**Proteome of human iPSC-derived cerebral organoids, control and CNTNAP2 knockout combined [1-470 of 7535]**

Cerebral organoids were grown from a commercial human induced pluripotent stem cell line and from a derivative in which both copies of CNTNAP2 were disrupted by zinc finger nuclease editing. CNTNAP2 encodes a neurexin-family adhesion protein and is a risk gene for autism spectrum disorder. Organoids were collected at day 30 and day 60, freed of Matrigel, pooled several to a sample and analysed by label-free data-independent acquisition. This page combines both genotypes and both ages into a single overview of what the organoids contain.

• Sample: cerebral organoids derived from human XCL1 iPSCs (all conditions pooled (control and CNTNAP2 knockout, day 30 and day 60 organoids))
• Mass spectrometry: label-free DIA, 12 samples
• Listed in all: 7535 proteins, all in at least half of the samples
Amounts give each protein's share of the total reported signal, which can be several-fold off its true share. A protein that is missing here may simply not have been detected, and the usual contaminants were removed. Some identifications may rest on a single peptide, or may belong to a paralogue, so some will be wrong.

H4C1: 5.1%; GAPDH: 3.6%; PPIA: 2.1%; TUBB: 1.4%; PKM: 1.2%; MIF: 1.1%; VIM: 1.1%; ENO1: 0.98%; H1-4: 0.98%; CKB: 0.94%; YWHAZ: 0.87%; H1-5: 0.85%; LDHB: 0.82%; TUBB2B: 0.74%.
MARCKS: 0.69%; HNRNPA2B1: 0.68%; HNRNPD: 0.62%; TRAP1: 0.61%; TPI1: 0.57%; YWHAE: 0.53%; HSPA8: 0.5%; HNRNPK: 0.5%; HSP90AB1: 0.49%; HNRNPU: 0.49%; PFN1: 0.48%; ALDOA: 0.46%; H1-2: 0.45%; H3-2: 0.43%.
TMSB4X: 0.43%; RAN: 0.43%; DPYSL2: 0.41%; LDHA: 0.4%; HMGB2: 0.35%; COL1A1: 0.34%; DPYSL3: 0.33%; SLC25A3: 0.32%; UCHL1: 0.32%; CFL1: 0.31%; NONO: 0.31%; TUBB4B: 0.31%; PGK1: 0.3%; ATP5F1A: 0.3%.
RPS3: 0.29%; FLNA: 0.29%; CRABP1: 0.27%; PDIA3: 0.26%; ATP5F1B: 0.26%; HSP90AA1: 0.25%; H1-0: 0.25%; TXN: 0.25%; HNRNPC: 0.25%; HNRNPAB: 0.25%; H1-3: 0.24%; CALR: 0.24%; PRDX2: 0.24%; STMN1: 0.23%.
GSTP1: 0.23%; CRMP1: 0.23%; YBX1: 0.22%; HSPA5: 0.22%; PTMS: 0.22%; RPS8: 0.21%; PTMA: 0.21%; TRIM28: 0.2%; YWHAQ: 0.2%; GNAI2: 0.2%; YWHAB: 0.2%; RPL7A: 0.19%; HSPD1: 0.19%; NPM1: 0.19%.
YWHAG: 0.18%; TMPO: 0.18%; HNRNPM: 0.18%; LAMC1: 0.18%; STIP1: 0.18%; RPS14: 0.18%; HNRNPDL: 0.17%; GDI1: 0.17%; EEF2: 0.17%; FSCN1: 0.17%; MAP1B: 0.16%; HMGCS1: 0.16%; MARCKSL1: 0.16%; NAP1L1: 0.16%.
TUBB3: 0.16%; HSP90B1: 0.15%; HMGB1: 0.15%; PRDX1: 0.15%; FUS: 0.15%; PGAM1: 0.15%; H2AC21: 0.15%; RPS6: 0.15%; LMNB1: 0.15%; GPI: 0.15%; FABP7: 0.14%; VAT1: 0.14%; FDPS: 0.14%; ILF3: 0.14%.
DDAH2: 0.14%; PRDX5: 0.14%; IDH1: 0.14%; BASP1: 0.14%; SRSF3: 0.14%; RPL13: 0.14%; HNRNPA3: 0.14%; HSPE1: 0.13%; RPL27A: 0.13%; PFN2: 0.13%; CYCS: 0.13%; NCL: 0.13%; SERPINH1: 0.13%; MACROH2A1: 0.13%.
PPIB: 0.13%; H1-10: 0.13%; PDIA6: 0.12%; SRP9: 0.12%; DBN1: 0.12%; RPL6: 0.12%; RTN4: 0.12%; SFPQ: 0.12%; LAMB1: 0.12%; MDH2: 0.12%; VCP: 0.12%; XRCC5: 0.12%; HSPB1: 0.12%; RCN1: 0.12%.
PGD: 0.12%; ACSL3: 0.12%; HNRNPH3: 0.12%; PEBP1: 0.11%; UBA1: 0.11%; XRCC6: 0.11%; RPL19: 0.11%; EEF1G: 0.11%; RPS10: 0.11%; RPL29: 0.11%; RPS18: 0.11%; ARF4: 0.11%; MDH1: 0.11%; PHGDH: 0.11%.
GANAB: 0.11%; FKBP1A: 0.1%; NID1: 0.1%; HNRNPL: 0.1%; CAPZB: 0.1%; RPL4: 0.1%; NCAM1: 0.1%; SRSF2: 0.1%; LGALS1: 0.1%; CLTC: 0.1%; CALU: 0.1%; RANBP1: 0.1%; CLIC1: 0.1%; CANX: 0.1%.
PRDX3: 0.097%; ANP32A: 0.097%; TKT: 0.097%; PRDX6: 0.096%; FASN: 0.096%; ISYNA1: 0.095%; CCT2: 0.094%; COL1A2: 0.094%; CCT8: 0.094%; RPL32: 0.093%; HNRNPH1: 0.092%; ERH: 0.092%; ILF2: 0.091%; RACK1: 0.091%.
YWHAH: 0.09%; PCBP2: 0.09%; RPS19: 0.09%; ACAT2: 0.09%; CCT3: 0.089%; TUBB6: 0.089%; RPL5: 0.088%; PCBP1: 0.087%; P4HB: 0.086%; ANXA5: 0.085%; FABP5: 0.085%; RPL18: 0.085%; RPL23: 0.084%; RPS2: 0.084%.
TUBB2A: 0.084%; EEF1D: 0.084%; CCT4: 0.083%; KHDRBS1: 0.082%; HSPA9: 0.082%; PSMA1: 0.08%; GLO1: 0.08%; AARS1: 0.079%; RPL3: 0.078%; IDH2: 0.077%; SRSF7: 0.077%; VDAC1: 0.076%; RPS13: 0.076%; AHCY: 0.075%.
SRSF1: 0.075%; RPS9: 0.074%; MTPN: 0.074%; DYNC1H1: 0.074%; DPYSL5: 0.073%; ACTR3: 0.073%; ARPC4: 0.073%; BSG: 0.073%; POSTN: 0.073%, seen in 11 of 12; PHB: 0.073%; FKBP2: 0.073%; RPL28: 0.072%; DCN: 0.072%, seen in 9 of 12; SOD1: 0.072%.
CTNND1: 0.072%; HNRNPR: 0.071%; RAB6A: 0.071%; NACA: 0.071%; COL6A1: 0.071%; ACTR2: 0.07%; RPS16: 0.07%; UBE2I: 0.07%; SSB: 0.07%; NES: 0.069%; PRKCSH: 0.069%; BANF1: 0.069%; PGRMC1: 0.068%; MAP2: 0.068%.
RAB7A: 0.068%; DDX39B: 0.067%; RPL27: 0.067%; ANXA6: 0.067%; ENO2: 0.067%; DEK: 0.066%; RPL7: 0.066%; PABPC1: 0.066%; RPL22: 0.065%; RPS15A: 0.065%; SNRPD3: 0.065%; SEPTIN2: 0.065%; ACTBL2: 0.065%; PARK7: 0.065%.
RBP1: 0.064%; FUBP1: 0.064%; GDI2: 0.064%; EZR: 0.063%; SH3BGRL3: 0.063%; GNAO1: 0.063%; CACYBP: 0.063%; RPS23: 0.063%; SYNCRIP: 0.063%; RPS20: 0.062%; PSMA6: 0.062%; LAMA1: 0.062%; GNAS: 0.061%; RPS21: 0.061%.
PGLS: 0.061%; DYNLL1: 0.061%; MYH10: 0.061%; PDAP1: 0.06%; RPL14: 0.06%; CAPZA1: 0.06%; HSPA4: 0.06%; CAND1: 0.06%; EIF4H: 0.06%; RPSA: 0.06%; RPL34: 0.06%; DSTN: 0.06%; SF3B3: 0.06%; SNRNP70: 0.06%.
PAICS: 0.059%; RAC1: 0.059%; NIPSNAP1: 0.059%; HSP90AB2P: 0.059%, seen in 8 of 12; MAP4: 0.059%; KATNAL2: 0.059%; PA2G4: 0.059%; FGFBP3: 0.059%; CS: 0.059%; RBMX: 0.058%; ALDOC: 0.058%; PSMB5: 0.058%; SUB1: 0.058%; PDIA4: 0.058%.
MYH9: 0.057%; RPS3A: 0.057%; LMNB2: 0.057%; RPS4X: 0.057%; ATP1B1: 0.057%; HMGB3: 0.057%; CSE1L: 0.056%; ACP1: 0.056%; PARP1: 0.056%; CHMP4B: 0.056%; PAFAH1B3: 0.055%; KRT8: 0.055%; RPL30: 0.055%; RPL9: 0.055%.
DDX17: 0.055%; ANP32E: 0.055%; ELAVL1: 0.055%; CCT7: 0.055%; DHX9: 0.055%; PSMC3: 0.054%; GNAI3: 0.054%; EIF5A: 0.054%; RAB2A: 0.054%; TALDO1: 0.054%; RPL35A: 0.054%; COL3A1: 0.054%; INA: 0.054%; PHB2: 0.053%.
SFXN1: 0.053%; H2AX: 0.053%; RPL35: 0.053%; PTBP1: 0.053%; VAPA: 0.053%; PSMB1: 0.053%; RPS28: 0.053%; RPL10A: 0.052%; HDGF: 0.052%; CCT6A: 0.052%; MATR3: 0.052%; ARHGDIA: 0.052%; RPS11: 0.052%; EEF1B2: 0.052%.
GOT2: 0.052%; SNRPD2: 0.052%; RPS7: 0.052%; MACROH2A2: 0.052%; HP1BP3: 0.051%; RPS15: 0.051%; ATP6V1A: 0.051%; TPM3: 0.051%; SUPT16H: 0.051%; HMGA1: 0.051%; CSTB: 0.051%; TRA2B: 0.05%; RPL8: 0.05%; RTCB: 0.05%.
NASP: 0.05%; RPL15: 0.05%; MVD: 0.049%; SEPTIN7: 0.049%; KHSRP: 0.049%; RPL12: 0.049%; PRKDC: 0.049%; TUFM: 0.049%; MAPRE1: 0.048%; PSMA5: 0.048%; NUCKS1: 0.048%; ATP5MG: 0.048%; COL6A3: 0.048%; TARDBP: 0.048%.
CNN3: 0.048%; HNRNPUL2: 0.048%; RBM39: 0.048%; DPYSL4: 0.048%; FKBP3: 0.048%; MYL6: 0.048%; VDAC2: 0.048%; RPS5: 0.047%; RPN1: 0.047%; API5: 0.046%; CAP1: 0.046%; ANXA2: 0.046%; PUF60: 0.046%; SRP14: 0.046%.
PLD3: 0.046%; FBL: 0.046%; ACTN4: 0.046%; TUBB4A: 0.046%; PPP2R1A: 0.046%; CCT5: 0.046%; HNRNPA0: 0.046%; NUTF2: 0.046%; PTGES3: 0.046%; SRRM2: 0.046%; TCP1: 0.045%; PSAT1: 0.045%; SEPTIN9: 0.045%; ATP5F1D: 0.045%.
EWSR1: 0.045%; NSFL1C: 0.045%; NAP1L4: 0.044%; MSN: 0.044%; CRKL: 0.044%; MTHFD1: 0.044%; ERP29: 0.044%; TPT1: 0.044%; RTN3: 0.044%; CARHSP1: 0.044%; CXADR: 0.044%; RPL11: 0.044%; SLC25A11: 0.043%; RPL23A: 0.043%.
PBDC1: 0.043%; TBCB: 0.043%; TPM4: 0.043%; EIF4A3: 0.043%; FDFT1: 0.043%; ADH5: 0.042%; RAB6B: 0.042%; UBA2: 0.042%; GSN: 0.041%; RUVBL2: 0.041%; ATP5PB: 0.041%; IMMT: 0.041%; CBX1: 0.041%; RPS12: 0.041%.
PCNA: 0.041%; EIF6: 0.041%; PSIP1: 0.041%; SNRPA1: 0.041%; ACO2: 0.041%; CKAP4: 0.04%; RPLP2: 0.04%; MSI1: 0.04%; COX4I1: 0.04%; ALYREF: 0.04%; ATP5PO: 0.04%; PTGR1: 0.04%; EBP: 0.04%; SLC2A1: 0.04%.
DARS1: 0.039%; HYOU1: 0.039%; ESD: 0.039%; ARL6IP5: 0.039%; CORO1C: 0.039%; RTN1: 0.039%; RPL36: 0.038%; RPS25: 0.038%; COL6A2: 0.038%; WDR1: 0.038%; APMAP: 0.038%; SEPTIN11: 0.038%; SARNP: 0.038%; NSDHL: 0.038%.
DNAH1: 0.037%; USP5: 0.037%; KPNB1: 0.037%; SEC22B: 0.037%; PSPC1: 0.037%; RAB1A: 0.037%; DBI: 0.037%; ALDH7A1: 0.037%; EIF2S1: 0.037%; TOP1: 0.037%; CRABP2: 0.037%; RPL10: 0.037%; AKR1A1: 0.036%; CNPY2: 0.036%.
APEX1: 0.036%; RAB5C: 0.036%; CNDP2: 0.036%; RNH1: 0.036%; PLIN3: 0.036%; SLC25A5: 0.036%; LRPPRC: 0.036%; SH3BGRL: 0.036%; RPL18A: 0.036%; RPL21: 0.036%; ATP2A2: 0.035%; COQ6: 0.035%; DHCR7: 0.035%; SNRPC: 0.035%.
LSM4: 0.035%; RAB5A: 0.035%; ETFA: 0.035%; LASP1: 0.035%; VPS26A: 0.035%; AHNAK: 0.035%; MAPK1: 0.035%; IPO9: 0.035%.

Near the top sit glycolytic enzymes, histones and chaperones, together with markers of neural progenitors and young neurons such as vimentin, creatine kinase B, tubulin beta-2B, DPYSL2, DPYSL3, UCHL1 and CRABP1. Collagen I is also prominent, which fits the mesenchymal and extracellular matrix-producing cells that cerebral organoids often contain. Values are each protein's share of total signal, not absolute amounts. The replicates are pools of organoids grown from a single cell line per genotype, not separate individuals. Because knockout and control tissue and two ages are pooled, differences between them are averaged out.